## Proteome of Pleurotus ostreatus mycelium grown in submerged culture in darkness (1 to 275 of 3857)

The oyster mushroom Pleurotus ostreatus (strain LGAM 1123) was grown as mycelium in submerged liquid culture in complete darkness, and the biomass was harvested on the fourth day of cultivation. Whole-cell protein extracts were digested and measured by data-independent LC-MS/MS. The dark culture was the reference condition for a study of how light of different colours reshapes fungal metabolism.

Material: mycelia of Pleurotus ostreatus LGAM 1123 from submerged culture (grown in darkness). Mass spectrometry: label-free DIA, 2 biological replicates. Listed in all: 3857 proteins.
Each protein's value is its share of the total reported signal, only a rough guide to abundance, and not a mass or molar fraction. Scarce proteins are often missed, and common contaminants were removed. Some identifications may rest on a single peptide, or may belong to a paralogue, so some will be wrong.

PLEOSDRAFT_186045 (Peptidyl-prolyl cis-trans isomerase) [A0A067NEK4]: 8.2%; PLEOSDRAFT_41896 (Flavodoxin-like domain-containing protein) [A0A067N2Q3]: 2.6%; PLEOSDRAFT_1053318 (HSP20-like chaperone) [A0A067NVW5]: 2.4%; PLEOSDRAFT_1070256 (Elongation factor 1-alpha) [A0A067NUP1]: 2.3%; PLEOSDRAFT_1090748 (Secreted protein) [A0A067N561]: 1.5%; PLEOSDRAFT_1068846 (NAD(P)-binding protein) [A0A067N402]: 1.5%; PLEOSDRAFT_1095975 (Gpi anchored protein) [A0A067P2C4]: 1.3%; PLEOSDRAFT_1052542 (Nucleoside diphosphate kinase) [A0A067PBA8]: 1.2%; PLEOSDRAFT_1091822 (CVNH domain-containing protein) [A0A067NV28]: 1.2%; PLEOSDRAFT_1070466 (40S ribosomal protein S19) [A0A067NT54]: 0.83%.
PLEOSDRAFT_1069722 (Cerato-platanin) [A0A067P468]: 0.79%; PLEOSDRAFT_1090083 (HSP20-like chaperone) [A0A067NEZ7]: 0.78%; PLEOSDRAFT_1089845 (Carbohydrate-binding module family 13 protein) [A0A067NI86]: 0.77%; PLEOSDRAFT_1090663 (Glyceraldehyde-3-phosphate dehydrogenase) [A0A067NJ24]: 0.77%; PLEOSDRAFT_1057861 (Peptidylprolyl isomerase) [A0A067NF07]: 0.65%; PLEOSDRAFT_1045544 (DJ-1_PfpI domain-containing protein) [A0A067NMS0]: 0.64%; PLEOSDRAFT_1016318 (Histone H2A) [A0A067NA04]: 0.62%; PLEOSDRAFT_1052407 (Heat shock protein 70) [A0A067PCE4]: 0.61%; PLEOSDRAFT_1087719 (Heat shock protein 70) [A0A067NYT5]: 0.61%; PLEOSDRAFT_1089494 (Ribosomal protein S13) [A0A067NJ61]: 0.58%.
PLEOSDRAFT_1093096 (14_3_3 domain-containing protein) [A0A067NRP1]: 0.54%; PLEOSDRAFT_1062827 (ADP/ATP translocase) [A0A067P388]: 0.54%; PLEOSDRAFT_1072569 (Eukaryotic translation initiation factor 5A) [A0A067NKI6]: 0.52%; PLEOSDRAFT_1111258 (40S ribosomal protein S29) [A0A067NQM0]: 0.47%; PLEOSDRAFT_1070894 (60S ribosomal protein L36) [A0A067NMU9]: 0.45%; PLEOSDRAFT_1063312 (Phosphopyruvate hydratase) [A0A067P4U9]: 0.45%; PLEOSDRAFT_1091506 (KOW domain-containing protein) [A0A067P2K4]: 0.44%; PLEOSDRAFT_1090510 (Effector protein) [A0A067NAQ7]: 0.43%; PLEOSDRAFT_1056411 (Flavodoxin-like domain-containing protein) [A0A067N2Q3]: 0.43%; RPS1 (40S ribosomal protein S1) [A0A067NQG0]: 0.43%.
ATP2 (ATP synthase subunit beta) [A0A067NZS0]: 0.42%; PLEOSDRAFT_1025128 (Ribosomal_L23eN domain-containing protein) [A0A067NC11]: 0.42%; PLEOSDRAFT_1067663 (Elongation factor 2) [A0A067NLI0]: 0.42%; PLEOSDRAFT_1089163 (Extracellular protein) [A0A067NRB5]: 0.41%; PLEOSDRAFT_1113860 (Ribosomal_S10 domain-containing protein) [A0A067NCB2]: 0.41%; PLEOSDRAFT_1088686 (Elongation factor 2) [A0A067NW08]: 0.4%; PLEOSDRAFT_1089518 (Carbohydrate-binding module family 12 protein) [A0A067NJB6]: 0.4%; PLEOSDRAFT_1052040 (HATPase_c domain-containing protein) [A0A067P9U4]: 0.39%; RPS0 (40S ribosomal protein S0) [A0A067NHP6]: 0.38%; ATP1 (ATP synthase subunit alpha) [A0A067NTI0]: 0.38%.
PLEOSDRAFT_1063761 (40S ribosomal protein S7) [A0A067NZG5]: 0.38%; PLEOSDRAFT_1094120 (Phospho-2-dehydro-3-deoxyheptonate aldolase) [A0A067NNX9]: 0.36%; PLEOSDRAFT_1054789 (40S ribosomal protein S17) [A0A067NXJ3]: 0.36%; PLEOSDRAFT_1016358 (KOW domain-containing protein) [A0A067P077]: 0.36%; PLEOSDRAFT_1089421 (40S ribosomal protein S8) [A0A067NHZ5]: 0.36%; PLEOSDRAFT_1067950 (Elongation factor 1-beta) [A0A067NAD6]: 0.35%; PLEOSDRAFT_1068404 (40S ribosomal protein S14) [A0A067NH17]: 0.35%; PLEOSDRAFT_1044894 (Ribos_L4_asso_C domain-containing protein) [A0A067NGR8]: 0.35%; PLEOSDRAFT_1068380 (60S ribosomal protein L38) [A0A067N6B7]: 0.34%; PLEOSDRAFT_1087561 (40S ribosomal protein S30) [A0A067PA83]: 0.34%.
PLEOSDRAFT_1091903 (UBC core domain-containing protein) [A0A067NV66]: 0.33%; PLEOSDRAFT_1062711 (Protein MEMO1) [A0A067P2W0]: 0.33%; PLEOSDRAFT_1096799 (60S ribosomal protein L23) [A0A067NK42]: 0.32%; PLEOSDRAFT_1090819 (Catalase) [A0A067NHY5]: 0.32%; PLEOSDRAFT_1091873 (Nascent polypeptide-associated complex subunit beta) [A0A067P7P3]: 0.32%; PLEOSDRAFT_1055325 (60S ribosomal protein L9-B) [A0A067NMS1]: 0.32%; PLEOSDRAFT_1090404 (60S acidic ribosomal protein P0) [A0A067NM16]: 0.31%; PLEOSDRAFT_1088861 (Fructose-bisphosphate aldolase) [A0A067NKW8]: 0.31%; PLEOSDRAFT_1053176 (Ribosomal_L18e/L15P domain-containing protein) [A0A067P7Q0]: 0.31%; PLEOSDRAFT_1087906 (Actin) [A0A067NB26]: 0.31%.
PLEOSDRAFT_1058112 (Cofilin) [A0A067NDL4]: 0.31%; PLEOSDRAFT_1088565 (60S ribosomal protein L13) [A0A067P4S5]: 0.3%; PLEOSDRAFT_1095873 (6-phosphogluconate dehydrogenase, decarboxylating) [A0A067N8U4]: 0.3%; PLEOSDRAFT_1089520 (60S ribosomal protein L12) [A0A067NWC9]: 0.3%; PLEOSDRAFT_1089909 (Ribosomal_L16 domain-containing protein) [A0A067NTH6]: 0.3%; PLEOSDRAFT_1066177 (40S ribosomal protein S4) [A0A067NFT1]: 0.29%; PLEOSDRAFT_1098269 (26S proteasome regulatory subunit RPN1) [A0A067N2J4]: 0.28%; PLEOSDRAFT_1058122 (60S ribosomal protein L17/L23) [A0A067NDM8]: 0.28%; PLEOSDRAFT_1070156 (40S ribosomal protein S27) [A0A067P276]: 0.28%; PLEOSDRAFT_1075285 (Inorganic diphosphatase) [A0A067NSQ2]: 0.27%.
PLEOSDRAFT_1060402 (60S ribosomal protein L31) [A0A067NX51]: 0.27%; PLEOSDRAFT_1113129 (Ubiquitin-like domain-containing protein) [A0A067NR75]: 0.27%; PLEOSDRAFT_1064355 (Ribosomal_L2_C domain-containing protein) [A0A067P101]: 0.27%; PLEOSDRAFT_1080027 (Carbohydrate-binding module family 13 protein) [A0A067NGP7]: 0.27%; PLEOSDRAFT_1046185 (HPt domain-containing protein) [A0A067NBL6]: 0.27%; PLEOSDRAFT_47087 (Adenosylhomocysteinase) [A0A067N302]: 0.27%; PLEOSDRAFT_1089796 (60S ribosomal protein L11) [A0A067NFC5]: 0.26%; PLEOSDRAFT_1091806 (Ribosomal_S13_N domain-containing protein) [A0A067NUF2]: 0.26%; PLEOSDRAFT_1087603 (60S ribosomal protein L27) [A0A067NXY7]: 0.25%; PLEOSDRAFT_1064353 (40S ribosomal protein S25) [A0A067NN90]: 0.25%.
PLEOSDRAFT_1064157 (5-methyltetrahydropteroyltriglutamate--homocysteine S-methyltransferase) [A0A067P0J4]: 0.24%; PLEOSDRAFT_1053876 (60S ribosomal protein L16) [A0A067P2S5]: 0.24%; PLEOSDRAFT_1051744 (60S ribosomal protein L20) [A0A067NYA3]: 0.23%; PLEOSDRAFT_1034023 (Aldo_ket_red domain-containing protein) [A0A067NEB2]: 0.23%; PLEOSDRAFT_1063630 (Ribosomal_L18e/L15P domain-containing protein) [A0A067NZ52]: 0.23%; PLEOSDRAFT_1055807 (Ribosomal protein) [A0A067NP91]: 0.23%; PLEOSDRAFT_1112019 (60S ribosomal protein L35) [A0A067NZB3]: 0.23%; PLEOSDRAFT_1089478 (S5 DRBM domain-containing protein) [A0A067NW47]: 0.22%; PLEOSDRAFT_51607 (Phosphoglucomutase) [A0A067NHY6]: 0.22%; PLEOSDRAFT_1088190 (Histone H2B) [A0A067NVC3]: 0.22%.
PLEOSDRAFT_1089880 (Histone H4) [A0A067NTA7]: 0.22%; PLEOSDRAFT_1053014 (40S ribosomal protein S6) [A0A067NUU3]: 0.22%; PLEOSDRAFT_1055766 (40S ribosomal protein S12) [A0A067NPE8]: 0.22%; PLEOSDRAFT_1057271 (40S ribosomal protein S15) [A0A067NFH4]: 0.21%; PLEOSDRAFT_1087818 (60S ribosomal protein L7) [A0A067PC30]: 0.2%; PLEOSDRAFT_1090974 (Aldo_ket_red domain-containing protein) [A0A067NEB2]: 0.2%; PLEOSDRAFT_1062835 (40S ribosomal protein S16) [A0A067NSI3]: 0.2%; PLEOSDRAFT_1113222 (Argininosuccinate synthase) [A0A067NT90]: 0.2%; PLEOSDRAFT_1055401 (Ribosomal_L18_c domain-containing protein) [A0A067P0M5]: 0.2%; PLEOSDRAFT_1043668 (Ribosomal_L7Ae domain-containing protein) [A0A067NSA2]: 0.2%.
PLEOSDRAFT_1087915 (Phosphoglycerate kinase) [A0A067PB97]: 0.2%; PLEOSDRAFT_1064969 (Ribosomal_S7 domain-containing protein) [A0A067NIF5]: 0.2%; PLEOSDRAFT_1091050 (Tubulin beta chain) [A0A067N725]: 0.19%; PLEOSDRAFT_1088585 (Pyruvate kinase) [A0A067NV82]: 0.18%; PLEOSDRAFT_1112875 (40S ribosomal protein S23) [A0A067NWY0]: 0.18%; PLEOSDRAFT_1088906 (Ribosomal protein S8) [A0A067NZ20]: 0.18%; PLEOSDRAFT_1061152 (GTP-binding nuclear protein) [A0A067PAP5]: 0.17%; PLEOSDRAFT_1062741 (KH type-2 domain-containing protein) [A0A067NS51]: 0.17%; PLEOSDRAFT_1088653 (Histone H4) [A0A067NTA7]: 0.17%; PLEOSDRAFT_30562 (60S ribosomal protein L8) [A0A067NEY2]: 0.17%.
PLEOSDRAFT_1066159 (Mitochondrial carrier protein) [A0A067NFS5]: 0.16%; PLEOSDRAFT_1067979 (Elongation factor 1-gamma) [A0A067N808]: 0.16%; PLEOSDRAFT_1114678 (Glycosyltransferase family 69 protein) [A0A067NG45]: 0.16%; PLEOSDRAFT_1089113 (S10_plectin domain-containing protein) [A0A067NMW1]: 0.16%; PLEOSDRAFT_1088541 (Clp R domain-containing protein) [A0A067P4K7]: 0.16%; PLEOSDRAFT_1065257 (WD_REPEATS_REGION domain-containing protein) [A0A067NJC3]: 0.16%; PLEOSDRAFT_1095940 (Superoxide dismutase) [A0A067NQW4]: 0.16%; PLEOSDRAFT_1055097 (Rho GDP-dissociation inhibitor) [A0A067NM35]: 0.16%; PLEOSDRAFT_1064256 (Tubulin alpha chain) [A0A067NER0]: 0.16%; PLEOSDRAFT_1054562 (40S ribosomal protein S9) [A0A067NUA5]: 0.15%.
PLEOSDRAFT_1080042 (PKS_ER domain-containing protein) [A0A067N544]: 0.15%; PLEOSDRAFT_185903 (Erg10, acetyl-CoA C-acetyltransferase) [A0A067NMF2]: 0.15%; PLEOSDRAFT_1061063 (NADH:ubiquinone reductase (non-electrogenic)) [A0A067NZA4]: 0.15%; PLEOSDRAFT_1055341 (60S ribosomal protein L6) [A0A067NQV4]: 0.15%; PLEOSDRAFT_1088759 (Adenosine kinase) [A0A067NU43]: 0.15%; PLEOSDRAFT_1094605 (Not1-domain-containing protein) [A0A067NA87]: 0.15%; PLEOSDRAFT_1088261 (Ribosomal protein L19) [A0A067NSE6]: 0.15%; PLEOSDRAFT_1038004 (Eukaryotic translation initiation factor 5B) [A0A067NLP9]: 0.14%; PLEOSDRAFT_1077025 (FK506-binding protein) [A0A067NV80]: 0.14%; PLEOSDRAFT_1057320 (Histone H3) [A0A067NIP1]: 0.14%.
PLEOSDRAFT_1089130 (ADP-ribosylation factor) [A0A067NR30]: 0.14%; PLEOSDRAFT_171277 (Sphingolipid C9-methyltransferase) [A0A067N6D1]: 0.14%; PLEOSDRAFT_1098969 (UDP-glucose 6-dehydrogenase) [A0A067NYL0]: 0.14%; PLEOSDRAFT_1064231 (Protein disulfide-isomerase) [A0A067NR11]: 0.14%; PLEOSDRAFT_1058547 (ATP-citrate synthase) [A0A067NLR3]: 0.14%; PLEOSDRAFT_1109402 (Alcohol oxidase) [A0A067NEU2]: 0.14%; PLEOSDRAFT_1110514 (HMA domain-containing protein) [A0A067PAB4]: 0.14%; PLEOSDRAFT_1038239 (60S ribosomal protein L3) [A0A067NSE2]: 0.14%; PLEOSDRAFT_1061171 (Transaldolase) [A0A067NZL3]: 0.14%; PLEOSDRAFT_1053977 (Ribosomal_S17_N domain-containing protein) [A0A067P4P1]: 0.13%.
PLEOSDRAFT_1075843 (14_3_3 domain-containing protein) [A0A067NPS6]: 0.13%; PLEOSDRAFT_186159 (60S ribosomal protein L24) [A0A067N5G6]: 0.13%; PLEOSDRAFT_1091325 (ATP-dependent RNA helicase eIF4A) [A0A067PB21]: 0.13%; PLEOSDRAFT_1088025 (Cerato-platanin) [A0A067P478]: 0.13%; PLEOSDRAFT_1088477 (Ribosomal protein L22e) [A0A067P470]: 0.13%; PLEOSDRAFT_1067159 (Chitin deacetylase) [A0A067N8C4]: 0.13%; PLEOSDRAFT_1089123 (Translationally-controlled tumor protein homolog) [A0A067NMY5]: 0.13%; PLEOSDRAFT_1089609 (CBM20 domain-containing protein) [A0A067NM95]: 0.13%; PLEOSDRAFT_43137 (G3BP-like protein) [A0A067P619]: 0.13%; PLEOSDRAFT_1088858 (Malate dehydrogenase) [A0A067NL73]: 0.13%.
PLEOSDRAFT_1062168 (Glutamine--fructose-6-phosphate transaminase (isomerizing)) [A0A067NVZ7]: 0.13%; PLEOSDRAFT_1096304 (Ribosomal_L28e domain-containing protein) [A0A067NX03]: 0.12%; PLEOSDRAFT_1059525 (Heat shock protein Hsp88) [A0A067NGZ1]: 0.12%; PLEOSDRAFT_4300 (40S ribosomal protein S26) [A0A067NTP4]: 0.12%; PLEOSDRAFT_1060173 (Thioredoxin domain-containing protein) [A0A067N4M3]: 0.12%; PLEOSDRAFT_1089506 (RRM domain-containing protein) [A0A067NWB7]: 0.12%; PLEOSDRAFT_1053942 (40S ribosomal protein S24) [A0A067P4I9]: 0.12%; PLEOSDRAFT_61715 (2-methylcitrate dehydratase) [A0A067NIL8]: 0.12%; PLEOSDRAFT_1100837 (Het-C-domain-containing protein) [A0A067NWD4]: 0.11%; PLEOSDRAFT_1076463 (Coatomer subunit beta') [A0A067P0D1]: 0.11%.
PLEOSDRAFT_1094158 (Voltage-dependent ion-selective channel) [A0A067NQL5]: 0.11%; PLEOSDRAFT_1062010 (60S ribosomal protein L39) [A0A067NV33]: 0.11%; PLEOSDRAFT_153087 (Aldo_ket_red domain-containing protein) [A0A067NYV5]: 0.11%; PLEOSDRAFT_1088350 (CS domain-containing protein) [A0A067P3D8]: 0.11%; PLEOSDRAFT_1035257 (Aldedh domain-containing protein) [A0A067NGJ4]: 0.11%; PLEOSDRAFT_1097157 (PKS_ER domain-containing protein) [A0A067NNA2]: 0.11%; PLEOSDRAFT_1075708 (Aconitate hydratase, mitochondrial) [A0A067NL37]: 0.11%; PLEOSDRAFT_1078827 (Methyltransf_2 domain-containing protein) [A0A067NML2]: 0.11%; PLEOSDRAFT_1067387 (Citrate synthase) [A0A067NKF3]: 0.1%; PLEOSDRAFT_1066156 (Ribosomal protein L37) [A0A067NFS2]: 0.1%.
PLEOSDRAFT_1114640 (Copper radical oxidase) [A0A067N3M1]: 0.1%; PLEOSDRAFT_1059662 (Thioredoxin domain-containing protein) [A0A067N928]: 0.1%; PLEOSDRAFT_41780 (INTRADIOL_DIOXYGENAS domain-containing protein) [A0A067N8I4]: 0.1%; PLEOSDRAFT_1114338 (Aldedh domain-containing protein) [A0A067NHH3]: 0.1%; PLEOSDRAFT_1091892 (PKS_ER domain-containing protein) [A0A067NV48]: 0.1%; PLEOSDRAFT_1094779 (Oleate hydratase) [A0A067N5F6]: 0.099%; PLEOSDRAFT_1052034 (Nascent polypeptide-associated complex subunit alpha) [A0A067P1R2]: 0.098%; CCP (Peroxidase) [A0A067NK95]: 0.098%; PLEOSDRAFT_1090145 (SHSP domain-containing protein) [A0A067NCN6]: 0.098%; PLEOSDRAFT_1051587 (Ribosomal protein L34e) [A0A067NX31]: 0.097%.
PLEOSDRAFT_1032023 (Carboxylic ester hydrolase) [A0A067PBW7]: 0.097%; PLEOSDRAFT_1061975 (ADF-H domain-containing protein) [A0A067NVI9]: 0.096%; PLEOSDRAFT_1077652 (Peptidase S53 domain-containing protein) [A0A067NTB4]: 0.096%; PLEOSDRAFT_1098210 (Effector protein) [A0A067N5Y6]: 0.092%; PLEOSDRAFT_1077820 (60S ribosomal protein L37a) [A0A067NGT5]: 0.09%; PLEOSDRAFT_1090305 (Glutathione peroxidase) [A0A067NBV4]: 0.087%; PLEOSDRAFT_1087889 (Autophagy-related protein) [A0A067NJV8]: 0.086%; PLEOSDRAFT_1054127 (S-formylglutathione hydrolase) [A0A067NSC6]: 0.086%; PLEOSDRAFT_1034502 (Carbohydrate-binding module family 13 protein) [A0A067NYA5]: 0.086%; PLEOSDRAFT_1110467 (Citrate synthase) [A0A067P1V4]: 0.085%.
PLEOSDRAFT_40761 (NAD-specific glutamate dehydrogenase) [A0A067NBU9]: 0.085%; PLEOSDRAFT_1054608 (Glutaredoxin domain-containing protein) [A0A067P6N3]: 0.084%; PLEOSDRAFT_1056867 (CCT-theta) [A0A067NKK5]: 0.083%; PLEOSDRAFT_1113744 (Cytochrome C1 protein) [A0A067N8K6]: 0.083%; PLEOSDRAFT_1093556 (Heat shock protein 70) [A0A067NJY1]: 0.081%; PLEOSDRAFT_1096078 (SGS-domain-containing protein) [A0A067P4P6]: 0.081%; PLEOSDRAFT_172520 (Polyadenylate-binding protein) [A0A067NYZ2]: 0.081%; PLEOSDRAFT_1064201 (Isocitrate dehydrogenase (NAD(+))) [A0A067P0M0]: 0.08%; PLEOSDRAFT_1090768 (Aldedh domain-containing protein) [A0A067NHG1]: 0.079%; PLEOSDRAFT_1089639 (60S ribosomal protein L33-A) [A0A067NX86]: 0.078%.
PLEOSDRAFT_1053360 (Hsp10-like protein) [A0A067NVK7]: 0.078%; PLEOSDRAFT_1067024 (Isocitrate lyase) [A0A067NPK7]: 0.078%; PLEOSDRAFT_1073596 (Heat shock protein 60, mitochondrial) [A0A067PAB9]: 0.077%; PLEOSDRAFT_61563 (Multifunctional fusion protein) [A0A067NP59]: 0.077%; PLEOSDRAFT_1088517 (Aspartate aminotransferase) [A0A067NUP7]: 0.077%; PLEOSDRAFT_174441 (GPI anchored protein) [A0A067NA28]: 0.077%; PLEOSDRAFT_1058949 (Alpha-1,4 glucan phosphorylase) [A0A067N9N5]: 0.076%; PLEOSDRAFT_1054110 (Rab GDP dissociation inhibitor) [A0A067NSA9]: 0.076%; PLEOSDRAFT_1055405 (Peptidase A1 domain-containing protein) [A0A067NMW5]: 0.075%; PLEOSDRAFT_1088797 (GMC oxidoreductase) [A0A067P501]: 0.075%.
PLEOSDRAFT_158506 (Aldo_ket_red domain-containing protein) [A0A067NVG9]: 0.075%; PLEOSDRAFT_1114477 (NTP_transf_9 domain-containing protein) [A0A067NDC6]: 0.074%; PLEOSDRAFT_1053579 (Rab-type small GTP-binding protein) [A0A067P3B6]: 0.074%; PLEOSDRAFT_62237 (Endoplasmic reticulum chaperone BiP) [A0A067N792]: 0.074%; PLEOSDRAFT_1066015 (Carboxypeptidase) [A0A067NSW3]: 0.074%; PLEOSDRAFT_1090738 (Ubiquitin-like domain-containing protein) [A0A067N840]: 0.072%; PLEOSDRAFT_1052030 (SUI1 domain-containing protein) [A0A067P9T3]: 0.072%; PLEOSDRAFT_1053140 (Aldo_ket_red domain-containing protein) [A0A067P657]: 0.071%; ATP5 (ATP synthase subunit 5, mitochondrial) [A0A067NUN8]: 0.07%; PLEOSDRAFT_1067285 (Peptidase_M24 domain-containing protein) [A0A067N8V5]: 0.07%.
PLEOSDRAFT_1051577 (Polysacc_synt_4 domain-containing protein) [A0A067NXG5]: 0.07%; PLEOSDRAFT_1054058 (Succinate--CoA ligase) [A0A067NV73]: 0.069%; PLEOSDRAFT_1089535 (Phosphoenolpyruvate carboxykinase (ATP)) [A0A067NWF1]: 0.069%; PLEOSDRAFT_1112178 (NMO domain-containing protein) [A0A067NYM8]: 0.069%; PLEOSDRAFT_34904 (rRNA 2'-O-methyltransferase fibrillarin) [A0A067NII8]: 0.069%; QCR7 (Cytochrome b-c1 complex subunit 7) [A0A067P258]: 0.069%; PLEOSDRAFT_1090683 (GTP-binding protein rhoA) [A0A067N7V6]: 0.069%; PLEOSDRAFT_1035224 (Peptidylprolyl isomerase) [A0A067P694]: 0.069%; PLEOSDRAFT_1010145 (AIG1-type G domain-containing protein) [A0A067P0E3]: 0.069%; ATP4 (ATP synthase subunit 4) [A0A067NEH1]: 0.068%.
PLEOSDRAFT_1090361 (Ketol-acid reductoisomerase, mitochondrial) [A0A067N929]: 0.068%; PLEOSDRAFT_1066547 (Tubulin alpha chain) [A0A067NER0]: 0.068%; PLEOSDRAFT_1065831 (AAA ATPase) [A0A067NHM1]: 0.067%; PLEOSDRAFT_1058252 (Peptidyl-prolyl cis-trans isomerase) [A0A067NRC4]: 0.067%; PLEOSDRAFT_1114195 (GMC_OxRdtase_N domain-containing protein) [A0A067N7K3]: 0.066%; PLEOSDRAFT_1090849 (Triosephosphate isomerase) [A0A067NI38]: 0.066%; PLEOSDRAFT_1088515 (DLH domain-containing protein) [A0A067P4E6]: 0.066%; PLEOSDRAFT_1089864 (60S acidic ribosomal protein P2) [A0A067NRR6]: 0.065%; PLEOSDRAFT_1097340 (Pyruvate carboxylase) [A0A067NS53]: 0.064%; PLEOSDRAFT_1090331 (Phosphoketolase) [A0A067NLK0]: 0.064%.
PLEOSDRAFT_1090064 (NAD(P)-binding protein) [A0A067NEV8]: 0.063%; PLEOSDRAFT_48714 (Isocitrate dehydrogenase) [A0A067NXU3]: 0.063%; PLEOSDRAFT_1068729 (GroES-like protein) [A0A067N3G4]: 0.062%; PLEOSDRAFT_172379 (Transketolase) [A0A067P305]: 0.062%; PLEOSDRAFT_1087970 (Aldo_ket_red domain-containing protein) [A0A067PBW5]: 0.061%; PLEOSDRAFT_160448 (Pyruvate decarboxylase) [A0A067NP31]: 0.06%; PLEOSDRAFT_1108860 (Aldedh domain-containing protein) [A0A067NGJ4]: 0.06%; PLEOSDRAFT_1052049 (Aspartate aminotransferase) [A0A067P1S4]: 0.06%; PLEOSDRAFT_1112166 (Developmentally regulated GTP binding protein 1) [A0A067NQC9]: 0.059%; PLEOSDRAFT_1090677 (Inosine-5'-monophosphate dehydrogenase) [A0A067NAX7]: 0.059%.
PLEOSDRAFT_1073630 (RNA-binding domain-containing protein) [A0A067NZR3]: 0.058%; PLEOSDRAFT_1052256 (S-adenosylmethionine synthase) [A0A067NZB1]: 0.058%; PLEOSDRAFT_1113427 (DUF3632 family protein) [A0A067NBK9]: 0.058%; PLEOSDRAFT_1091493 (E3 ubiquitin ligase complex SCF subunit) [A0A067PC25]: 0.057%; PLEOSDRAFT_1053605 (P-loop containing nucleoside triphosphate hydrolase protein) [A0A067P3F6]: 0.057%; PLEOSDRAFT_1109874 (Extracellular metalloproteinase) [A0A067NG89]: 0.057%; ADK1 (Adenylate kinase) [A0A067P416]: 0.057%; PLEOSDRAFT_1094223 (ATP phosphoribosyltransferase) [A0A067NDY3]: 0.057%; PLEOSDRAFT_1048718 (HMG box domain-containing protein) [A0A067NI97]: 0.057%; PLEOSDRAFT_1060156 (Septin-type G domain-containing protein) [A0A067NF95]: 0.056%.
QCR1 (Core subunit of the ubiquinol-cytochrome c reductase complex, QCR1) [A0A067NEN6]: 0.056%; PLEOSDRAFT_1051885 (1-phosphatidylinositol 4-kinase) [A0A067P195]: 0.056%; PLEOSDRAFT_1090158 (Vacuolar proton pump subunit B) [A0A067NCV7]: 0.055%; PLEOSDRAFT_1084349 (J domain-containing protein) [A0A067NS52]: 0.055%; PLEOSDRAFT_1052683 (Succinyl-CoA:3-ketoacid-coenzyme A transferase) [A0A067PDE9]: 0.055%; PLEOSDRAFT_1092198 (Nucleolysin TIA-1/TIAR) [A0A067NRM5]: 0.055%; PLEOSDRAFT_1069266 (PPIase cyclophilin-type domain-containing protein) [A0A067NYF6]: 0.055%; PLEOSDRAFT_1062047 (Macrofage activating glycoprotein) [A0A067P7T0]: 0.054%; PLEOSDRAFT_1060842 (Glycosyltransferase family 4 protein) [A0A067P9S7]: 0.054%; PLEOSDRAFT_1059932 (Serine hydroxymethyltransferase) [A0A067N3J5]: 0.054%.
PLEOSDRAFT_1076251 (Glucosamine 6-phosphate N-acetyltransferase) [A0A067NR96]: 0.054%; PLEOSDRAFT_1101890 (Methylmalonate-semialdehyde dehydrogenase (CoA acylating)) [A0A067NSN4]: 0.054%; PLEOSDRAFT_1063972 (cAMP-dependent protein kinase regulatory subunit) [A0A067NYF8]: 0.054%; PLEOSDRAFT_1054419 (Calnexin) [A0A067NWH0]: 0.053%; PLEOSDRAFT_1089682 (Subtilase) [A0A067NJZ0]: 0.053%.

A peptidyl-prolyl cis-trans isomerase leads the list, followed by a flavodoxin-like protein, small HSP20-like chaperones and elongation factor 1-alpha, with many ribosomal proteins, glycolytic enzymes such as glyceraldehyde-3-phosphate dehydrogenase and phosphopyruvate hydratase (enolase), and ATP synthase subunits close behind. Several abundant proteins are secreted or cell-surface types typical of filamentous fungi, including cerato-platanin, a GPI-anchored protein and carbohydrate-binding module proteins. Many entries carry only domain-level annotations from the draft genome.